**Homo sapiens AKT3 RAC-gamma serine/threonine-protein kinase**

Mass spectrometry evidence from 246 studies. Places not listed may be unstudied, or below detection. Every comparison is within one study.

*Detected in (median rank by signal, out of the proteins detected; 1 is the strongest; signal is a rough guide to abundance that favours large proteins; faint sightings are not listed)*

cortical plate; rank 480 of 2600 (1 study)
ventricular zone; rank 500 of 2600 (1 study)
LM2 cells; rank 1200 of 7400 (1 study)
prefrontal cortex; rank 1400 of 8500 (1 study)
LN-229 cells; rank 500 of 1100 (1 study)
WM239A cells; rank 1400 of 7200 (1 study)
mesangial cells; rank 1500 of 6800 (1 study)
differentiated neurons; rank 1200 of 3200 (1 study)
neuroepithelial stem cells; rank 1300 of 3200 (1 study)
dermal microvascular endothelial cells; rank 1800 of 6500 (1 study)
white matter; rank 1900 of 5200 (2 studies, 1900 to 2000)
placenta barrier model; rank 2300 of 7000 (1 study)
premotor cortex; rank 1700 of 3700 (1 study)
iPSC-derived neuronal cells; rank 2400 of 7600 (1 study)
Merkel cell carcinoma xenograft tumor (Homo sapiens with Mus musculus); rank 2900 of 11000 (1 study)
iPSC-derived cortical neurons; rank 1900 of 4600 (1 study)
UPMD2 cells; rank 1600 of 3200 (1 study)
blood platelets; rank 1900 of 4100 (1 study)
cerebral cortex; rank 2200 of 5500 (4 studies, 2000 to 2400)
SH-SY5Y cells; rank 2600 of 7500 (13 studies, middle half 1800 to 3000)
NBL-S cells; rank 1900 of 3900 (1 study)
substantia nigra; rank 2200 of 5000 (2 studies, 2000 to 2400)
hippocampus; rank 2200 of 4800 (3 studies, 1600 to 2200)
CA1 region of hippocampus; rank 2300 of 5300 (1 study)
occipital cortex; rank 1900 of 3800 (1 study)
A375 cells; rank 2500 of 6000 (12 studies, middle half 2100 to 3100)
kidney tubular epithelial cells; rank 3100 of 9200 (1 study)
cortical organoids; rank 2300 of 4900 (3 studies, 2200 to 3000)
entorhinal cortex; rank 2300 of 4800 (1 study)
K029A cells; rank 2700 of 6600 (1 study)
temporal cortex; rank 2400 of 5300 (1 study)
AML cells; rank 2600 of 6200 (2 studies, 2300 to 3000)
induced neurons; rank 2900 of 7600 (3 studies, 1800 to 3100)
parietal cortex; rank 2100 of 3700 (1 study)
QBI-293 cells; rank 2800 of 7000 (1 study)
adrenal gland; rank 2100 of 3600 (1 study)
double-positive cells; rank 2600 of 5800 (1 study)
neurons; rank 2600 of 5800 (1 study)
frontal cortex; rank 2300 of 4100 (3 studies, 1900 to 2900)
A375R cells; rank 2700 of 5600 (1 study)
NB1 cells; rank 3200 of 8300 (2 studies, 2000 to 4500)
dorsolateral prefrontal cortex; rank 1900 of 2800 (1 study)
iPSC-derived neural cells; rank 3400 of 8300 (1 study)
KCNR cells; rank 3500 of 8700 (1 study)
bone marrow stromal stem cells; rank 2300 of 3700 (1 study)
skin fibroblasts; rank 3200 of 7300 (2 studies, 2700 to 3700)
HFFF2 cells; rank 3100 of 6700 (1 study)
A549-ACE2 cells (Homo sapiens with Severe acute respiratory syndrome coronavirus 2); rank 3000 of 6300 (1 study)
MAST109 cells; rank 3500 of 8700 (1 study)
HD-MB03 cells; rank 2500 of 4300 (2 studies, 2100 to 2800)
SK-MEL-28 cells; rank 3900 of 11000 (1 study)
ovarian tumor; rank 3000 of 6400 (1 study)
perirhinal cortex; rank 2700 of 4900 (1 study)
BT-549 cells; rank 3300 of 7500 (1 study)
neural stem cells; rank 3500 of 8400 (2 studies, 3000 to 4000)
glioblastoma cells; rank 3600 of 8700 (2 studies, 2500 to 4700)
Mast97 cells; rank 3600 of 8700 (1 study)
melanoma; rank 3400 of 7400 (2 studies, 2800 to 3900)
cerebellum; rank 2500 of 3900 (1 study)
MDA-MB-468 cells; rank 4100 of 11000 (1 study)
Hs 578T cells; rank 3000 of 5500 (1 study)
SK-MEL-147 cells; rank 3600 of 8000 (1 study)
A549-ACE2 cells; rank 3200 of 6300 (1 study)
PSN1 cells; rank 3800 of 8900 (1 study)
dentate gyrus; rank 2900 of 4900 (1 study)
diffuse intrinsic pontine glioma cells; rank 2600 of 4100 (1 study)
COR-L24 cells; rank 3800 of 8500 (1 study)
temporal lobe; rank 2500 of 3800 (1 study)
neural progenitor cells; rank 3100 of 5700 (1 study)
medulloblastoma tumor; rank 3800 of 8300 (1 study)
NLF cells; rank 2500 of 3600 (1 study)
HFFF-TERT fibroblasts; rank 3500 of 6900 (2 studies, 3300 to 3600)
HFFF-TERT fibroblasts (Homo sapiens with Vaccinia virus); rank 3500 of 6900 (2 studies)
OVCAR-8 cells; rank 3300 of 6300 (2 studies, 3000 to 3700)
MEL202 R625G-DEG cells; rank 3800 of 7900 (1 study)
iPSC-derived neurons; rank 3500 of 6600 (3 studies, 2400 to 3500)
1BR3-hTERT cells; rank 3700 of 7400 (1 study)
MD55A3 cells; rank 3800 of 7700 (1 study)
OECM-1 cells; rank 3500 of 6700 (1 study)
endometrium; rank 2700 of 4000 (1 study)
SK-N-BE(2) cells (Homo sapiens with Human alphaherpesvirus 3); rank 3300 of 5600 (1 study)
SK-MEL-239 cells; rank 3000 of 4700 (1 study)
SK-N-BE(2) cells; rank 3600 of 6600 (2 studies, 3000 to 4200)
fibroblasts; rank 3800 of 7300 (1 study)
brain; rank 3200 of 4900 (2 studies, 2900 to 3400)
fibroblasts (Homo sapiens with Murine respirovirus); rank 3900 of 7300 (1 study)
iPSC-derived dopaminergic neurons; rank 4300 of 8800 (1 study)
medulloblastoma; rank 4000 of 7700 (2 studies, 3700 to 4300)
SK-N-BE(2)-C cells; rank 3100 of 4700 (1 study)
VCaP cells; rank 3900 of 7100 (1 study)
midbrain organoids; rank 3600 of 6300 (1 study)
1321N1 cells; rank 4800 of 11000 (1 study)
BE(2)-C cells; rank 4000 of 7400 (1 study)
EA.hy926 cells; rank 4100 of 7900 (2 studies, 3900 to 4300)
SK-N-SH cells (Homo sapiens with Severe acute respiratory syndrome coronavirus 2); rank 3200 of 4600 (1 study)
articular chondrocytes; rank 4000 of 7200 (1 study)
2-cell embryo; rank 3700 of 6100 (1 study)
HEK293 cells; rank 4100 of 7400 (18 studies, middle half 3500 to 5000)
cerebral organoids; rank 4200 of 7700 (2 studies, 3600 to 4700)
MRC-5 cells (Homo sapiens with Simian adenovirus Y25 with Severe acute respiratory syndrome coronavirus 2); rank 3700 of 5900 (1 study)
U251 cells; rank 3900 of 6600 (2 studies, 3100 to 4700)
HFFF2 cells (Homo sapiens with Human betaherpesvirus 5); rank 4000 of 6800 (1 study)
HUVEC; rank 4600 of 8900 (2 studies, 4100 to 5100)
synovial membrane; rank 4100 of 7000 (1 study)
U2OS cells; rank 4300 of 7600 (7 studies, 2300 to 5100)
GAMG cells; rank 4000 of 6600 (1 study)
umbilical vein endothelial cells; rank 3800 of 5900 (2 studies, 3100 to 4500)
BLM cells; rank 4400 of 7700 (1 study)
MDA-MB-231 cells; rank 4100 of 6700 (4 studies, 3800 to 6200)
endothelial colony forming cells; rank 4600 of 8300 (1 study)
glioma stem cells; rank 4600 of 8500 (2 studies, 3000 to 6200)
HMC3 cells; rank 4500 of 8200 (1 study)
SaOS-2 cells; rank 4200 of 7000 (1 study)
MDA-MB-231-LM2 cells; rank 3800 of 5600 (1 study)
hTERT RPE-1 cells; rank 4500 of 7800 (2 studies, 4400 to 4500)
MRC-5 cells; rank 3900 of 5900 (1 study)
HAP1 cells; rank 4700 of 8600 (3 studies, 4000 to 4900)
HFFF-TERT fibroblasts (Homo sapiens with human cytomegalovirus); rank 4300 of 7300 (1 study)
blood outgrowth endothelial cells; rank 4700 of 8300 (1 study)
ARPE-19 cells; rank 4700 of 8300 (1 study)
iPSC-derived midbrain dopaminergic neurons; rank 4300 of 6800 (2 studies, 4200 to 4500)
telencephalic organoids; rank 4000 of 5900 (1 study)
iPSC-derived retinal pigment epithelium; rank 4600 of 7600 (1 study)
HEK293T cells; rank 4500 of 7300 (15 studies, middle half 3800 to 5200)
pancreatic tumor; rank 4800 of 8200 (2 studies, 4700 to 4900)
dermal fibroblasts; rank 4300 of 6400 (3 studies, 3700 to 5300)
MCF-7 cells; rank 4600 of 7400 (1 study)
thoracic aorta; rank 4500 of 6800 (1 study)
renal proximal tubular epithelial cells (Homo sapiens with BK polyomavirus); rank 4700 of 7500 (1 study)
liver endothelial cells; rank 5000 of 8400 (1 study)
aortic endothelial cells; rank 5000 of 8600 (1 study)
SK-MEL-2 cells; rank 4400 of 6600 (1 study)
HCT116 cells; rank 5200 of 9000 (3 studies, 2200 to 6700)
Flp-In 293 cells; rank 4800 of 7700 (1 study)
renal proximal tubular epithelial cells; rank 4800 of 7500 (1 study)
HT-1080 cells; rank 5000 of 8200 (1 study)
HEK293 Flp-In cells; rank 5100 of 8400 (1 study)
iPSC-derived astrocytes (Homo sapiens with JC polyomavirus); rank 4800 of 7600 (1 study)
osteoblasts; rank 4600 of 7100 (1 study)
cardiac endothelial cells; rank 5100 of 8400 (1 study)
T-REx-293 cells; rank 5200 of 8900 (1 study)
LPS141 cells; rank 4500 of 6600 (1 study)
Calu-3 cells (Homo sapiens with Severe acute respiratory syndrome coronavirus 2); rank 4800 of 7400 (1 study)
brain endothelial cells; rank 5200 of 8500 (1 study)
LS180 cells; rank 5900 of 11000 (1 study)
foreskin fibroblasts; rank 4900 of 7200 (1 study)
A549 cells; rank 5500 of 9300 (3 studies, 4900 to 5800)
NCI-H1975 cells; rank 5100 of 7900 (1 study)
TT cells; rank 5200 of 8100 (1 study)
HMy2.C1R cells; rank 5100 of 7700 (1 study)
retinal pigment epithelium; rank 4900 of 7100 (1 study)
A549 cells (Homo sapiens with Influenza A virus); rank 5600 of 8800 (2 studies, 5200 to 5900)
IMR-90 cells; rank 5100 of 7500 (1 study)
lung endothelial cells; rank 5500 of 8500 (1 study)
D283 Med cells; rank 5900 of 9600 (1 study)
kidney endothelial cells; rank 5600 of 8500 (1 study)
MM.1S cells; rank 5600 of 8300 (1 study)
embryonic stem cells; rank 5900 of 9000 (1 study)
lymphoma cell lines; rank 6000 of 9100 (1 study)
induced pluripotent stem cells; rank 6100 of 9600 (1 study)
Huh7 cells; rank 6700 of 11000 (1 study)
embryoid bodies; rank 6300 of 9500 (1 study)
lentoid bodies; rank 6000 of 8700 (1 study)

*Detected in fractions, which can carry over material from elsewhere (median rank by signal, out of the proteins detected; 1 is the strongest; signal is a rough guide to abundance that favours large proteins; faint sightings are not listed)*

brain white matter, myelin; rank 260 of 4600 (1 study)
angular gyrus, sarkosyl-insoluble fraction; rank 2000 of 7500 (1 study)

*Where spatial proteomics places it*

cytosol; U2OS cells, HEK293 cells, SGBS preadipocytes, iNeurons, A549 cells

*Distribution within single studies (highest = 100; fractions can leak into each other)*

skin cancer cell lines 100, pleura cancer cell lines 63, prostate cancer cell lines 61, thyroid cancer cells 55, down to large intestine cancer cell lines 15
HCC1569 cells 100, BT-549 cells 42, HCC1937 cells 29, HCC70 cells 17, down to MCF7 cells 13
SUM149PT cells 100, MDA-MB-157 cells 99, HCC1143 cells 86, BT-20 cells 70, down to MCF7 cells 25
BT-549 cells 100, MDA-MB-231 cells 95, HCC1599 cells 87, HCC1937 cells 61, down to MDA-MB-453 cells 42
foreskin fibroblasts 100, embryoid bodies 81, embryonic stem cells 45
A375 cells 100, SK-MEL-3 cells 85, SH-4 cells 80, SK-MEL-1 cells 64, down to RPMI-7951 cells 26
MHH-CALL-3 cells 100, HPB-ALL cells 89, Kasumi-2 cells 85, TANOUE cells 71, down to CCRF-HSB-2 cells 19
COR-L24 cells 100, TT cells 38, SU.86.86 cells 1
RPE1 cells 100, U2OS cells 78, HEK293T cells 71, HCT116 cells 8
SK-MEL-2 cells 100, LPS141 cells 83, SK-MEL-147 cells 73, BLM cells 46, down to A431 cells 6
fractions of neural stem cells: cytosol 100, whole 87, nucleus 32

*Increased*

human Calu-3 cells; SARS-CoV-2 infection (24 h) vs mock: 1.5x (n=3)
human cerebral organoids derived from stem cells; day 43 vs day 0 of differentiation: 1.9x (n=4)
human cerebral organoids derived from stem cells; day 70 vs day 0 of differentiation: 2.1x (n=4)
human cerebral organoids derived from stem cells; day 120 vs day 0 of differentiation: 2x (n=4)
10-week cortical organoids differentiated from human induced pluripotent stem cells vs human induced pluripotent stem cells (UCLiOO017-A-1 line); cortical organoids (IDMA medium) vs undifferentiated iPSCs: quantified only in IDMA organoid (n=3)
10-week cortical organoids differentiated from human induced pluripotent stem cells vs human induced pluripotent stem cells (UCLiOO017-A-1 line); cortical organoids (BrainPhys medium) vs undifferentiated iPSCs: quantified only in BrainPhys organoid (n=3)
cultured human cells (FamC set); Torin vs DMSO: 1.4x (n=4)
embryoid bodies differentiated from human hi12 iPSCs vs human hi12 induced pluripotent stem cells; embryoid bodies vs iPSCs: 1.9x (n=3)
embryoid bodies differentiated from human H9 embryonic stem cells vs human H9 embryonic stem cells; embryoid body differentiation vs undifferentiated stem cells: 1.8x (n=3)
embryoid bodies differentiated from human HS980 embryonic stem cells vs human HS980 embryonic stem cells; embryoid body differentiation vs undifferentiated stem cells: 1.5x (n=3)
human HCC827 lung adenocarcinoma cells; gefitinib-resistant HCC827/GR vs parental HCC827: quantified only in GR resistant (n=3)
human HEK293T cells; chronic heat stress 39 °C for 4 days vs 37 °C, Hsp90β knockout: 1.6x (n=3)
extracellular vesicles from human HEK-293T cells; TSPAN2 overexpression vs CD63 overexpression: 1.8x (n=3)
human HEK293T cells; MG132 vs DMSO in cysteine-free medium: 1.8x (n=4)
human hiPSC-derived Ngn2-induced neurons vs human hiPSCs; Ngn2-induced neurons (18 days) vs hiPSCs: 36x (n=2)
H9 human embryonic stem cells differentiating into induced neurons by NGN2 induction; day 1 vs day 0 of neuronal differentiation: 1.5x (n=2)
H9 human embryonic stem cells differentiating into induced neurons by NGN2 induction; day 2 vs day 0 of neuronal differentiation: 2x (n=2)
H9 human embryonic stem cells differentiating into induced neurons by NGN2 induction; day 4 vs day 0 of neuronal differentiation: 3.5x (n=2)
H9 human embryonic stem cells differentiating into induced neurons by NGN2 induction; day 6 vs day 0 of neuronal differentiation: 6.2x (n=2); this study has 3 more such comparisons
human iPSC-derived cells carrying doxycycline-inducible NGN2, cultured feeder-free; day 7 of neuronal induction vs undifferentiated iPSCs: 6.6x (n=3)
human iPSC-derived cells carrying doxycycline-inducible NGN2, cultured feeder-free; day 14 of neuronal induction vs undifferentiated iPSCs: 7.3x (n=3)
human induced pluripotent stem cells differentiated into keratinocytes in culture; day 17 of differentiation vs day 0: 1.8x (n=5)
human KOLF2.1J iPSCs differentiated into neurons in culture; day 7 of neuronal differentiation vs undifferentiated iPSCs: 1.8x (n=5)
human KOLF2.1J iPSCs differentiated into neurons in culture; day 10 of neuronal differentiation vs undifferentiated iPSCs: 1.9x (n=5)
human KOLF2.1J iPSCs differentiated into neurons in culture; day 21 of neuronal differentiation vs undifferentiated iPSCs: 2.4x (n=5)
human LUHMES cells differentiated towards neurons in culture; day 15 of differentiation vs day 0, wild type: 2.8x (n=3)
early-stage non-small cell lung cancer tumours; large cell neuroendocrine carcinoma vs adenocarcinoma: 1.6x (n=10)
human MCF10A cells; TGF-β1 (10 days) vs untreated: 1.8x (n=2)
human NB1 neuroblastoma cells; ALKAL2 with lorlatinib vs ALKAL2 alone, 24 h: 1.3x (n=2)
primary human retinal endothelial cells; miR-143 mimic vs scrambled control miRNA: 1.8x (n=4)
in vitro differentiated human SGBS adipocytes; 10 µM TBBPA vs DMSO (8 days): 2.4x (n=4)
in vitro differentiated human SGBS adipocytes; 10 µM TCBPA vs DMSO (8 days): 1.5x (n=4)
human SH-SY5Y neuroblastoma cells; differentiated vs undifferentiated, wild type: 2.2x (n=3)
intact dorsal forebrain-enriched telencephalic organoids grown from human H9 embryonic stem cells; day 60 vs day 40: 1.5x (n=3)

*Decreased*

adrenal gland tissue from children; adrenocortical tumour vs normal adrenal tissue: 2x (n=32)
human neocortex-derived neuroepithelial stem cell cultures; 90 days of differentiation vs undifferentiated stem cells: 1.5x (n=3)
adipocytes differentiated in culture from stromal vascular fraction cells of human subcutaneous adipose tissue; rosiglitazone vs solvent control: 2.1x (n=7)
human HEK293T cells; NDUFS2 knockout vs wild type: 2.2x (n=3)
human HFF-1 foreskin fibroblasts; HCMV infection (72 h) vs mock, in wild-type cells: 1.6x (n=4)
human induced pluripotent stem cells 201B7 vs human dermal fibroblasts HDF1388 in culture; iPSC 201B7 vs parental dermal fibroblasts: 3.6x (n=3)
human JMSU1 bladder cancer cells; erdafitinib-resistant vs parental: 1.5x (n=3)
human K029A melanoma cells; chronic BRAF-inhibitor resistant vs parental, both DMSO-treated: 1.8x (n=3)
human MDA-MB-231 triple-negative breast cancer cells; radioresistant vs parental (radiosensitive): 3.5x (n=3)
primary human myotubes differentiated in culture from skeletal muscle myoblasts in serum-free medium; IGF1 supplementation vs none, day 3 of differentiation: 1.8x (n=4)
primary human myotubes differentiated in culture from skeletal muscle myoblasts in serum-free medium; IGF1 supplementation vs none, day 7 of differentiation: 2.2x (n=4)
primary human myotubes differentiated in culture from skeletal muscle myoblasts in serum-free medium; IGF1 supplementation vs none, day 10 of differentiation: 2.6x (n=4)
primary human myotubes differentiated in culture from skeletal muscle myoblasts in serum-free medium; day 10 vs day 1 of differentiation, with IGF1: 2x (n=4)
human RPE1 cells arrested in G1 with palbociclib; palbociclib alone (enlarged) vs palbociclib plus Torin1 for 6 days: 1.4x (n=3)
in vitro differentiated human SGBS adipocytes; rosiglitazone vs DMSO (8 days): 1.8x (n=3)
human U-2 OS osteosarcoma cells; 32 °C vs 37 °C in non-silencing control cells: 1.7x (n=4)
human U-2 OS osteosarcoma cells; 32 °C vs 37 °C in CPSF6 knockdown cells: 1.6x (n=4)
human UM-Chor1 chordoma cells expressing Cas9; TBXT-inhibiting DARPin D4 vs control DARPin E3_5, both with non-targeting sgRNA: 1.6x (n=3)

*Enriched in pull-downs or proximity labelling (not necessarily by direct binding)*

anti-GFP BiCAP pull-downs from human HEK293T cells co-expressing V1 and V2 constructs; FAM134B BiCAP pull-down vs control vector pull-down, both with Torin 1: 25x (n=3)

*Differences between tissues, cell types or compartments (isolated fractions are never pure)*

extracellular vesicles isolated by density gradient from postmortem brain tissue of individuals with Alzheimer's disease; density fraction 7 (mitochondria-enriched EVs) vs fraction 4 (endo-lysosomal-enriched EVs): 2.2x lower (n=8)
Homo sapiens CD4+ T cells; nucleus vs cytosol, resting cells: 6.9x lower (n=3)
Homo sapiens CD4+ T cells; membrane/organelle fraction vs cytosol, resting cells: 3.7x lower (n=3)
cortical brain tissue of healthy adult humans; isolated cerebral vessels vs bulk cortical tissue: 5x lower (n=4)
Homo sapiens; foreskin fibroblasts vs H9 embryonic stem cells: 2.2x higher (n=3)
extracellular vesicles from conditioned medium of human Jurkat cells; 30,000 g pellet vs 10,000 g pellet: 1.6x higher (n=3)
extracellular vesicles from conditioned medium of human Jurkat cells; 100,000 g pellet vs 10,000 g pellet: 2.3x higher (n=3)
human neural stem cells; nucleus vs whole cell input: 2.4x lower (n=4)
human neural stem cells; nucleus vs cytosol: 3.2x lower (n=4)
Homo sapiens; hSYN1::dTomato+ neurons vs SOX2::EGFP+ progenitors at day 60: 1.5x higher (n=3)
Homo sapiens; hSYN1::dTomato+ neurons vs SOX2::EGFP+ progenitors at day 90: 1.4x higher (n=3)
Homo sapiens; hSYN1::dTomato+ neurons vs SOX2::EGFP+ progenitors at day 120: 1.3x higher (n=3)

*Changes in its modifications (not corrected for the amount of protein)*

S120 phosphorylation (Q9Y243): human OVCAR5 ovarian cancer cells; cisplatin for 24 h vs untreated, V5 control cells: 2.4x higher (n=4)
S34 phosphorylation (Q9Y243): human cardiac myocytes (HCM) in culture; 10% serum (10 min) vs untreated: 3x lower (n=4)
S34 phosphorylation (Q9Y243): human T24 bladder cancer cells; hypoxia and glucose deprivation vs normoxia and glucose-replete: 2.7x higher (n=3)
S472 phosphorylation (Q9Y243): human 5637 bladder cancer cells; hypoxia and glucose deprivation vs normoxia and glucose-replete: 2.7x higher (n=3)
S472 phosphorylation (Q9Y243): human cardiac myocytes (HCM) in culture; 10% serum (10 min) vs untreated: 9.5x higher (n=4)
S472 phosphorylation (Q9Y243): human HaCaT cells; 10% serum (10 min) vs untreated: 24x higher (n=4)
S472 phosphorylation (Q9Y243): human ML-1 cells; 10% serum (10 min) vs untreated: 50x higher (n=4)
S472 phosphorylation (Q9Y243): human SH-SY5Y neuroblastoma cells, serum-starved for 4 h; 1Ins analog (10 nM, 15 min) vs unstimulated: quantified only in 1Ins analog (n=6)
S474 phosphorylation (Q9Y243): human HEK293 cells; MK2206 Akt inhibitor vs DMSO, both with IGF1: 2.5x lower (n=3)
S476 phosphorylation (Q9Y243): human 5637 bladder cancer cells; hypoxia and glucose deprivation vs normoxia and glucose-replete: 2.7x higher (n=3)
S476 phosphorylation (Q9Y243): human cardiac myocytes (HCM) in culture; 10% serum (10 min) vs untreated: 2.6x higher (n=4)
S476 phosphorylation (Q9Y243): human HEK293 cells; MK2206 Akt inhibitor vs DMSO, both with IGF1: 2.2x lower (n=3)
S476 phosphorylation (Q9Y243): human SH-SY5Y neuroblastoma cells, serum-starved for 4 h; 1Ins analog (10 nM, 15 min) vs unstimulated: quantified only in 1Ins analog (n=6)
T305 phosphorylation (Q9Y243): human SH-SY5Y neuroblastoma cells, serum-starved for 4 h; 1Ins analog (10 nM, 15 min) vs unstimulated: quantified only in 1Ins analog (n=6)